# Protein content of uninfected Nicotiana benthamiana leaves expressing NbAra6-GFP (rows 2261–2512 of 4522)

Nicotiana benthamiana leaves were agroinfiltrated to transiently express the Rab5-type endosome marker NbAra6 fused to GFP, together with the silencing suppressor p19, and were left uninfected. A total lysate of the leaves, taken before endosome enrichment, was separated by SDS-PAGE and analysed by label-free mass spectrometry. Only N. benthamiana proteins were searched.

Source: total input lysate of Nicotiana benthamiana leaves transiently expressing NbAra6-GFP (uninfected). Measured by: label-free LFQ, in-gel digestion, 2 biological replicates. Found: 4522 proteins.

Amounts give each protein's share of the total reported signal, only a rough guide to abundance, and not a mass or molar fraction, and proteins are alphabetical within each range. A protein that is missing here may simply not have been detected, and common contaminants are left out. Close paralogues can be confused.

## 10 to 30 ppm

| id | description |
| --- | --- |
| NbD001568.1 | PME inhibitor (CBA10126.1) |
| NbD001673.1 | protein SPA, chloroplastic-like (XP_016472391.1) |
| NbD001689.1 | 2-oxoisovalerate dehydrogenase subunit beta 1, mitochondrial-like (XP_016508492.1) |
| NbD002068.1 | stress protein DDR48-like (XP_016433695.1) |
| NbD002268.1 | glycine-rich RNA-binding protein 2, mitochondrial-like (XP_009776389.1) |
| NbD002352.1 | protein DOWNY MILDEW RESISTANCE 6 (XP_019245638.1) |
| NbD002979.1 | uncharacterized protein LOC107815657 (XP_016496759.1) |
| NbD003208.1 | uncharacterized protein LOC109206941 (XP_019225358.1) |
| NbD003503.1 | acylsugar acyltransferase 3-like (XP_016453912.1) |
| NbD003654.1 | mevalonate kinase-like (XP_019228155.1) |
| NbD004015.1 | vacuolar protein sorting-associated protein 26A (XP_016473537.1) |
| NbD004040.1 | isoleucine--tRNA ligase, cytoplasmic (XP_019266698.1) |
| NbD004135.1 | pentatricopeptide repeat-containing protein At4g16390, chloroplastic (XP_009796358.1) |
| NbD004501.1 | 40S ribosomal protein S6-like (XP_019254214.1) |
| NbD004559.1 | superoxide dismutase |
| NbD004566.1 | ATP-dependent Clp protease ATP-binding subunit CLPT1, chloroplastic-like (XP_009593077.1) |
| NbD004922.1 | uncharacterized protein At5g48480-like (XP_016484563.1) |
| NbD005368.1 | WW domain-containing protein C11B10.08-like (XP_016438581.1) |
| NbD005445.1 | peroxisomal fatty acid beta-oxidation multifunctional protein AIM1-like (XP_016472166.1) |
| NbD006317.1 | signal peptidase complex catalytic subunit SEC11A-like (XP_019246786.1) |
| NbD006360.1 | cell division control protein 2 homolog A (XP_019226283.1) |
| NbD006434.1 | prostaglandin E synthase 2 (XP_009589460.1) |
| NbD007460.1 | probable glutathione S-transferase (XP_016486882.1) |
| NbD007911.1 | ATP synthase subunit gamma, mitochondrial-like (XP_019243730.1) |
| NbD008153.1 | protein DJ-1 homolog B-like (XP_016472563.1) |
| NbD008344.1 | huntingtin-interacting protein K (XP_019257496.1) |
| NbD008355.1 | two pore calcium channel protein 1A (XP_016445355.1) |
| NbD008484.1 | cytochrome b561 and DOMON domain-containing protein At5g47530-like (XP_016495083.1) |
| NbD008825.1 | phenylalanine--tRNA ligase alpha subunit, cytoplasmic-like (XP_016464484.1) |
| NbD009641.1 | protein transport protein SEC23-like (XP_019261839.1) |
| NbD010060.1 | peroxidase P7-like (XP_016507421.1) |
| NbD010412.1 | uncharacterized protein LOC107785953 (XP_016462865.1) |
| NbD010512.1 | ubiquitin carboxyl-terminal hydrolase 6 isoform X1 (XP_009593930.1) |
| NbD010907.1 | outer envelope pore protein 24A, chloroplastic-like (XP_016468543.1) |
| NbD010989.1 | Partial, hexokinase (AAP40021.1) |
| NbD010993.1 | acid phosphatase 1-like (XP_019243549.1) |
| NbD011062.1 | eukaryotic translation initiation factor isoform X1 (XP_019227345.1) |
| NbD011202.1 | 14-3-3-like protein F (XP_019245390.1) |
| NbD011464.1 | probable Xaa-Pro aminopeptidase P (XP_019265319.1) |
| NbD011516.1 | uncharacterized protein LOC109234215 (XP_019255645.1) |
| NbD011522.1 | secoisolariciresinol dehydrogenase-like (XP_019240339.1) |
| NbD011790.1 | poly(U)-specific endoribonuclease-B-like (XP_019265979.1) |
| NbD012018.1 | ras-related protein RABB1c-like (XP_016494433.1) |
| NbD012027.1 | acyl-acyl carrier protein thioesterase ATL3, chloroplastic-like (XP_019236532.1) |
| NbD012177.1 | fasciclin-like arabinogalactan protein 1 (XP_016512217.1) |
| NbD012395.1 | pyruvate dehydrogenase E1 component subunit alpha, mitochondrial (XP_016477579.1) |
| NbD012525.1 | calnexin homolog 1-like (XP_019234878.1) |
| NbD013156.1 | sec-independent protein translocase protein TATA, chloroplastic-like (XP_016489889.1) |
| NbD013178.1 | signal recognition particle receptor subunit beta-like (XP_016448297.1) |
| NbD013224.1 | dual specificity phosphatase Cdc25-like (XP_016481560.1) |
| NbD013278.1 | cysteine proteinase 15A-like (XP_009776238.1) |
| NbD013325.1 | 14-3-3 protein 9 (XP_019250548.1) |
| NbD013742.1 | RWD domain-containing protein 1 (XP_019233576.1) |
| NbD014650.1 | universal stress protein A-like protein (XP_016454885.1) |
| NbD015027.1 | pyrrolidone-carboxylate peptidase-like (XP_016497788.1) |
| NbD015375.1 | malate dehydrogenase, glyoxysomal (XP_016475886.1) |
| NbD015450.1 | photosynthetic NDH subunit of subcomplex B 2, chloroplastic-like (XP_016453395.1) |
| NbD015802.1 | sodium/pyruvate cotransporter BASS2, chloroplastic (XP_019253406.1) |
| NbD015928.1 | glyoxylate/succinic semialdehyde reductase 2, chloroplastic (XP_019231955.1) |
| NbD016132.1 | thylakoid lumenal 16.5 kDa protein, chloroplastic (XP_009758338.1) |
| NbD016403.1 | vesicle-associated membrane protein 721-like (XP_009618936.1) |
| NbD017120.1 | uncharacterized protein LOC109208513 (XP_019227184.1) |
| NbD017793.1 | peptidyl-prolyl cis-trans isomerase CYP20-1-like (XP_019233970.1) |
| NbD017820.1 | 14-3-3-like protein (XP_019253492.1) |
| NbD018053.1 | DEAD-box ATP-dependent RNA helicase 38 (XP_009801625.1) |
| NbD018099.1 | ras-related protein RABD2a-like (XP_016464416.1) |
| NbD018404.1 | 60S acidic ribosomal protein P1-like (XP_009773055.1) |
| NbD018441.1 | glycerol kinase (XP_019241805.1) |
| NbD018978.1 | probable methyltransferase PMT3 (XP_019259346.1) |
| NbD019157.1 | glycine-rich RNA-binding protein 4, mitochondrial-like (XP_009601004.1) |
| NbD019454.1 | ornithine carbamoyltransferase, chloroplastic-like (XP_016463954.1) |
| NbD019532.1 |  |
| NbD019836.1 | non-specific lipid-transfer protein 1-like (XP_009757306.1) |
| NbD020039.1 | cysteine--tRNA ligase, chloroplastic/mitochondrial isoform X1 (XP_019252600.1) |
| NbD020051.1 | protein MEMO1 (XP_019224597.1) |
| NbD020061.1 | bifunctional 3-dehydroquinate dehydratase/shikimate dehydrogenase, chloroplastic-like isoform X2 (XP_019253575.1) |
| NbD020136.1 | uncharacterized protein LOC109206926 (XP_019225345.1) |
| NbD020260.1 | 25.3 kDa vesicle transport protein-like (XP_019256020.1) |
| NbD020564.1 | zinc finger CCCH domain-containing protein 14-like (XP_019245694.1) |
| NbD020890.1 | protein ROOT HAIR DEFECTIVE 3-like isoform X1 (XP_016515249.1) |
| NbD021389.1 | ER membrane protein complex subunit 3 (XP_009593985.1) |
| NbD021435.1 | 1-aminocyclopropane-1-carboxylate oxidase (XP_019249378.1) |
| NbD021624.1 | ACT domain-containing protein DS12, chloroplastic-like (XP_016443673.1) |
| NbD021934.1 | L-ascorbate oxidase (XP_019259966.1) |
| NbD022264.1 | outer envelope pore protein 24, chloroplastic-like (XP_019230684.1) |
| NbD022480.1 | Partial, putative septum site-determining protein minD homolog, chloroplastic (XP_016432981.1) |
| NbD022582.1 | uncharacterized protein At2g27730, mitochondrial-like isoform X1 (XP_009795453.1) |
| NbD022637.1 | uncharacterized protein LOC104213506 (XP_009761330.1) |
| NbD023244.1 | eukaryotic translation initiation factor 5A-3 (XP_019233465.1) |
| NbD023256.1 | ribokinase-like isoform X1 (XP_016483024.1) |
| NbD023369.1 | oxygen-dependent coproporphyrinogen-III oxidase, chloroplastic (XP_009793819.1) |
| NbD024136.1 | probable inactive nicotinamidase At3g16190 isoform X1 (XP_016459443.1) |
| NbD024399.1 | lignin-forming anionic peroxidase-like (XP_016470284.1) |
| NbD024921.1 | dynamin-related protein 3B-like (XP_019243165.1) |
| NbD024945.1 | ATP synthase subunit O, mitochondrial-like (XP_016495040.1) |
| NbD025024.1 | nucleolin 1-like isoform X1 (XP_016452191.1) |
| NbD025775.1 | histone-lysine N-methyltransferase setd3-like (XP_016442036.1) |
| NbD026066.1 | protein CHLORORESPIRATORY REDUCTION 7, chloroplastic-like (XP_016464988.1) |
| NbD026163.1 | ran-binding protein 1 homolog c-like (XP_019229108.1) |
| NbD026441.1 | probable acyl-activating enzyme 16, chloroplastic (XP_009794482.1) |
| NbD026555.1 | SAL1 phosphatase-like (XP_019245664.1) |
| NbD026723.1 | uncharacterized protein LOC104213436 (XP_009761238.1) |
| NbD027129.1 | polyadenylate-binding protein 2-like isoform X1 (XP_019262813.1) |
| NbD027490.1 | splicing factor 3B subunit 6-like protein (XP_019261271.1) |
| NbD027623.1 | peptidyl-prolyl cis-trans isomerase CYP22-like (XP_016482488.1) |
| NbD027717.1 | trafficking protein particle complex subunit 6B (XP_019243339.1) |
| NbD027743.1 | isoflavone reductase-like protein (XP_016504119.1) |
| NbD027966.1 | protein PLASTID TRANSCRIPTIONALLY ACTIVE 7-like isoform X1 (XP_016433882.1) |
| NbD028301.1 | translation initiation factor IF-2, chloroplastic-like (XP_016514188.1) |
| NbD028348.1 | uroporphyrinogen decarboxylase 1, chloroplastic-like (XP_016479184.1) |
| NbD028433.1 | uncharacterized protein LOC109242452 (XP_019264851.1) |
| NbD028498.1 | polygalacturonase At1g48100-like (XP_016486316.1) |
| NbD028659.1 | protein STRICTOSIDINE SYNTHASE-LIKE 10-like (XP_016482366.1) |
| NbD028813.1 | histone H1-like (XP_019229955.1) |
| NbD028992.1 | UV-B-induced protein At3g17800, chloroplastic (XP_019233489.1) |
| NbD029141.1 | NADH dehydrogenase [ubiquinone] iron-sulfur protein 5-B-like (XP_016483388.1) |
| NbD029192.1 | RING-H2 finger protein ATL48-like (XP_016454152.1) |
| NbD029427.1 | Partial, heat shock cognate 70 kDa protein (XP_016481229.1) |
| NbD029671.1 | uncharacterized protein LOC109241354 (XP_019263637.1) |
| NbD029687.1 | sm-like protein LSM8 (XP_019237805.1) |
| NbD029727.1 | Partial, NADH dehydrogenase [ubiquinone] 1 beta subcomplex subunit 7-like (XP_016509336.1) |
| NbD029818.1 | ADP-ribosylation factor-like protein 8a (XP_019261810.1) |
| NbD030033.1 | signal recognition particle 14 kDa protein-like (XP_016467345.1) |
| NbD030440.1 | ATP synthase subunit d, mitochondrial-like (XP_016435733.1) |
| NbD030448.1 | phosphoribosylaminoimidazole carboxylase, chloroplastic isoform X1 (XP_019233506.1) |
| NbD030458.1 | farnesyl diphosphate synthase (BAR94035.1) |
| NbD030461.1 | Partial, outer envelope pore protein 16-3, chloroplastic/mitochondrial-like (XP_016495157.1) |
| NbD030472.1 | uncharacterized protein LOC109228841 (XP_019249617.1) |
| NbD030945.1 | cinnamoyl-CoA reductase 1-like (XP_016484052.1) |
| NbD031234.1 | putative phosphatidylglycerol/phosphatidylinositol transfer protein DDB_G0282179 (XP_016477330.1) |
| NbD031427.1 | beta-adaptin-like protein B (XP_016515327.1) |
| NbD032404.1 | lysine--tRNA ligase, chloroplastic/mitochondrial (XP_019244049.1) |
| NbD032670.1 | protein FMP32, mitochondrial-like (XP_016432788.1) |
| NbD033231.1 | cytochrome b5-like (XP_016487651.1) |
| NbD033506.1 | histone H1-like (XP_016461635.1) |
| NbD033653.1 | 40S ribosomal protein S7-like (XP_009784650.1) |
| NbD034014.1 | peroxisomal membrane protein 11-4 (XP_009596076.1) |
| NbD034424.1 | eukaryotic translation initiation factor 3 subunit M-like (XP_009798023.1) |
| NbD034864.1 | cytochrome b5-like (XP_016435152.1) |
| NbD035112.1 | 40S ribosomal protein S16-like (XP_019230859.1) |
| NbD035294.1 | bifunctional aspartate aminotransferase and glutamate/aspartate-prephenate aminotransferase (XP_009776150.1) |
| NbD035944.1 | cyclase-associated protein 1-like (XP_019254196.1) |
| NbD036189.1 | protein transport protein SEC13 homolog B (XP_016453467.1) |
| NbD036652.1 | trafficking protein particle complex subunit 5 (XP_019231117.1) |
| NbD036664.1 | phosphoglycolate phosphatase 2-like (XP_019237884.1) |
| NbD036765.1 | cystathionine gamma-synthase 1, chloroplastic-like isoform X1 (XP_009602123.1) |
| NbD036783.1 | uncharacterized protein LOC104113886 isoform X2 (XP_009622497.1) |
| NbD037686.1 | anthocyanidin reductase ((2S)-flavan-3-ol-forming)-like (XP_019261994.1) |
| NbD037785.1 | glycerate dehydrogenase (XP_009782769.1) |
| NbD038087.1 | C-factor-like isoform X1 (XP_016509507.1) |
| NbD039416.1 | receptor-like protein 12 isoform X2 (XP_016444458.1) |
| NbD039919.1 | riboflavin synthase-like (XP_016507515.1) |
| NbD039989.1 | phospho-2-dehydro-3-deoxyheptonate aldolase 2, chloroplastic (XP_016476366.1) |
| NbD040199.1 | uncharacterized protein LOC104106566 isoform X1 (XP_009613430.1) |
| NbD040443.1 | uncharacterized protein At2g34460, chloroplastic-like (XP_018630721.1) |
| NbD040465.1 | glutathione S-transferase T1-like (XP_019264208.1) |
| NbD041248.1 | mitochondrial import receptor subunit TOM7-1 (XP_019261090.1) |
| NbD041434.1 | bifunctional D-cysteine desulfhydrase/1-aminocyclopropane-1-carboxylate deaminase, mitochondrial (XP_009761444.1) |
| NbD042126.1 | vesicle-associated protein 4-1-like (XP_009765746.1) |
| NbD042359.1 | 14-3-3 protein 10 (XP_016499239.1) |
| NbD042443.1 | peroxiredoxin-2E-2, chloroplastic-like (XP_009774055.1) |
| NbD042499.1 | basic leucine zipper and W2 domain-containing protein 2-like (XP_019245687.1) |
| NbD042543.1 | eukaryotic translation initiation factor 5A-2-like (XP_016471381.1) |
| NbD042647.1 | 40S ribosomal protein S16 (XP_019245067.1) |
| NbD042833.1 |  |
| NbD042910.1 | stress-response A/B barrel domain-containing protein At5g22580 (XP_019247420.1) |
| NbD043334.1 | chaperonin 60 subunit beta 2, chloroplastic (XP_009790232.1) |
| NbD043376.1 | NADH dehydrogenase [ubiquinone] 1 alpha subcomplex subunit 1 (XP_019235169.1) |
| NbD043768.1 | protein FLUORESCENT IN BLUE LIGHT, chloroplastic-like isoform X1 (XP_016493395.1) |
| NbD043832.1 | 60S ribosomal protein L21-2 (XP_016432517.1) |
| NbD043867.1 | probable prolyl 4-hydroxylase 4 (XP_019266446.1) |
| NbD043967.1 | GTP-binding protein SAR2 (XP_009609051.1) |
| NbD044275.1 | mitochondrial zinc maintenance protein 1, mitochondrial-like (XP_016498441.1) |
| NbD044787.1 | eukaryotic translation initiation factor 3 subunit D-like (XP_019237962.1) |
| NbD044971.1 | 26S proteasome non-ATPase regulatory subunit 2 homolog A-like (XP_019249413.1) |
| NbD045044.1 | 5-methyltetrahydropteroyltriglutamate--homocysteine methyltransferase-like (XP_019240684.1) |
| NbD045158.1 | cinnamoyl-CoA reductase 2-like (XP_019244821.1) |
| NbD045262.1 | reticulon-like protein B4 (XP_016513127.1) |
| NbD045315.1 | methionine--tRNA ligase, mitochondrial (XP_009759287.1) |
| NbD045673.1 | beta-galactosidase-like (XP_019234389.1) |
| NbD045756.1 | synaptotagmin-4 isoform X1 (XP_009776435.1) |
| NbD046329.1 | protein CHLORORESPIRATORY REDUCTION 7, chloroplastic-like (XP_016464988.1) |
| NbD046534.1 | peptidyl-prolyl cis-trans isomerase FKBP16-1, chloroplastic isoform X2 (XP_016465832.1) |
| NbD046807.1 | glutathione S-transferase (XP_009789274.1) |
| NbD046980.1 | photosystem I assembly protein Ycf4 (plastid) (NP_054510.1) |
| NbD047027.1 | protein sym-1 (XP_009617141.1) |
| NbD047199.1 | ras-related protein RABA5b-like (XP_016454437.1) |
| NbD047255.1 | cysteine synthase-like isoform X1 (XP_019259783.1) |
| NbD047785.1 | elongation factor Ts, mitochondrial (XP_018622083.1) |
| NbD048066.1 | Golgi to ER traffic protein 4 homolog (XP_019254463.1) |
| NbD048152.1 | heme oxygenase 1, chloroplastic (XP_019246804.1) |
| NbD048289.1 | beta-fructofuranosidase, insoluble isoenzyme 1-like (XP_016511977.1) |
| NbD048370.1 | reticulon-like protein B8 isoform X1 (XP_016432872.1) |
| NbD048597.1 | vacuolar protein sorting-associated protein 32 homolog 2-like (XP_016508549.1) |
| NbD048646.1 | T-complex protein 1 subunit epsilon (XP_016437370.1) |
| NbD049803.1 | ER membrane protein complex subunit 4-like (XP_016496988.1) |
| NbD051263.1 | probable methylenetetrahydrofolate reductase isoform X3 (XP_016515835.1) |
| NbD051424.1 | probable inactive receptor kinase At2g26730 (XP_019240080.1) |
| NbD052062.1 | probable uridine nucleosidase 2 (XP_019238215.1) |
| NbD052075.1 | cysteine proteinase inhibitor 6-like isoform X1 (XP_016493980.1) |
| NbD052108.1 | plastidial pyruvate kinase 2-like (XP_016459341.1) |
| NbD052264.1 | putative leucine--tRNA ligase, mitochondrial (XP_009800377.1) |
| NbD052551.1 | 4-hydroxyphenylpyruvate dioxygenase-like (XP_016449697.1) |
| NbD052593.1 | ATP-dependent RNA helicase eIF4a (ANG84008.1) |
| NbD052659.1 | 14 kDa proline-rich protein DC2.15-like (XP_016483179.1) |
| NbD052973.1 | 40S ribosomal protein S4 (XP_016472376.1) |
| NbD053013.1 | protein disulfide isomerase-like 2-3 (XP_009804684.1) |
| NbD053263.1 | protein EARLY-RESPONSIVE TO DEHYDRATION 7, chloroplastic-like (XP_009618139.1) |
| NbE03053580.1 | uncharacterized protein LOC104230414 (XP_009781515.1) |
| NbE03053902.1 | serine/threonine-protein phosphatase PP2A-2 catalytic subunit-like (XP_019239516.1) |
| NbE03054229.1 | dihydrolipoyllysine-residue acetyltransferase component 1 of pyruvate dehydrogenase complex, mitochondrial-like (XP_016494794.1) |
| NbE03054230.1 | proteasome subunit alpha type-4 (XP_019234825.1) |
| NbE03055193.1 | uncharacterized protein LOC107767592 (XP_016442129.1) |
| NbE03056682.1 | haloacid dehalogenase-like hydrolase domain-containing protein At3g48420 (XP_009777497.1) |
| NbE03057450.1 | mitochondrial import receptor subunit TOM5 homolog (XP_019235412.1) |
| NbE03057485.1 | minor allergen Alt a 7-like (XP_009788417.1) |
| NbE03057916.1 | 40S ribosomal protein S3-2-like (XP_009777049.1) |
| NbE03058138.1 | pentatricopeptide repeat-containing protein At5g46580, chloroplastic-like (XP_016437953.1) |
| NbE03059232.1 | dihydroneopterin aldolase 2-like isoform X1 (XP_016515241.1) |
| NbE03059234.1 | ubiquitin carboxyl-terminal hydrolase 2 (XP_019258086.1) |
| NbE03059962.1 | 50S ribosomal protein L29, chloroplastic-like (XP_019259815.1) |
| NbE03061215.1 | upstream activation factor subunit spp27-like (XP_019226230.1) |
| NbE03061483.1 | epoxide hydrolase (ACE82565.1) |
| NbE03061537.1 | BAG family molecular chaperone regulator 7 (XP_019227976.1) |
| NbE03061999.1 | lysM domain receptor-like kinase 4 (XP_019224379.1) |
| NbE03062365.1 | uncharacterized protein LOC109208717 (XP_019227410.1) |
| NbE03062401.1 | uncharacterized protein LOC104236379 (XP_009788598.1) |
| NbE05062763.1 | probable 2-carboxy-D-arabinitol-1-phosphatase (XP_019258597.1) |
| NbE05062895.1 | dolichyl-diphosphooligosaccharide--protein glycosyltransferase subunit 2-like (XP_019227518.1) |
| NbE05063499.1 | protein FATTY ACID EXPORT 3, chloroplastic-like (XP_016488727.1) |
| NbE05063860.1 | endo-1,3/1,4-beta-D-glucanase-like isoform X2 (XP_016436732.1) |
| NbE05064224.1 | uncharacterized protein LOC109213871 (XP_019233258.1) |
| NbE05065209.1 | ribosome-recycling factor, chloroplastic (XP_019234936.1) |
| NbE05065315.1 | coatomer subunit beta-2 isoform X1 (XP_019244112.1) |
| NbE05065782.1 | protein transport protein Sec24-like At4g32640 (XP_009767049.1) |
| NbE05066139.1 | chorismate mutase 2-like (XP_016465879.1) |
| NbE05066500.1 | psbP domain-containing protein 3, chloroplastic-like (XP_016470833.1) |
| NbE05066785.1 | myosin-11-like (XP_016479319.1) |
| NbE05066863.1 | peroxisomal membrane protein PEX14-like (XP_019239708.1) |
| NbE05066972.1 | ATP synthase subunit epsilon, mitochondrial (XP_019259477.1) |
| NbE05067470.1 | putative aminoacylase (BAO98754.1) |
| NbE05068418.1 | 21 kDa protein (XP_018629093.1) |
| NbE05068523.1 | eukaryotic translation initiation factor 2 subunit alpha-like (XP_016475076.1) |
| NbE44069499.1 | uncharacterized protein LOC107822957 (XP_016505029.1) |
| NbE44070753.1 | Partial, uncharacterized protein LOC107772121 (XP_016447092.1) |
| NbE44070847.1 | 3-phosphoshikimate 1-carboxyvinyltransferase 1, chloroplastic (XP_016494686.1) |
| NbE44070894.1 | nicotinate-nucleotide pyrophosphorylase [carboxylating], chloroplastic-like (XP_016508245.1) |
| NbE44071261.1 | mitogen-activated protein kinase kinase 5-like (XP_016445831.1) |
| NbE44071450.1 | cullin-associated NEDD8-dissociated protein 1 (XP_019264514.1) |
| NbE44071815.1 | S-adenosylmethionine synthase 1 (XP_016490264.1) |
| NbE44071949.1 | 60S ribosomal protein L6-like (XP_019245444.1) |
| NbE44072454.1 | thioredoxin-like 3-2, chloroplastic isoform X1 (XP_016443110.1) |